## ftsL, Cell division protein FtsL in Staphylococcus aureus [A0A0H2XH39]

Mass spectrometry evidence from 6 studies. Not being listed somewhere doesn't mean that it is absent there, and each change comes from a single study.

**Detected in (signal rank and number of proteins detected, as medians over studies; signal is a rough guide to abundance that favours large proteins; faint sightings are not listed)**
- cultured cells; no. 1200 of 1800 (2 studies, 1100 to 1200)

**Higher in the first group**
- 6 h vs 3 h of growth, in secreted proteins from Staphylococcus aureus USA300 LAC cultures grown in TSB: 3.5x (n=4)
- 16 h vs 3 h of growth, in secreted proteins from Staphylococcus aureus USA300 LAC cultures grown in TSB: 5.5x (n=4)

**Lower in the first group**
- xdrA mutant vs wild type, stationary phase (15 h), in secreted proteins (TCA-precipitated culture supernatant) of Staphylococcus aureus USA300 LAC grown in TSB for 15 h: 3.9x (n=3)
- 3.13 µM I16 vs DMSO, exponential phase, in Staphylococcus aureus NCTC 8325 cultures in exponential growth phase: 2x (n=3)
- 6 h vs 3 h of growth, in cells of Staphylococcus aureus USA300 LAC grown in TSB: 2.1x (n=4)
- 16 h vs 3 h of growth, in cells of Staphylococcus aureus USA300 LAC grown in TSB: 5.3x (n=4)
- SS1045B (0.5 uM, 18 h) vs DMSO vehicle, in culture supernatant (secretome) of methicillin-resistant Staphylococcus aureus MRSA-1369 grown in chemically defined medium: 1.6x (n=3)
- growth on bovine serum vs growth on BHI, in Staphylococcus aureus JE2 (MRSA) cultures grown on agar: quantified only in BHI (n=5)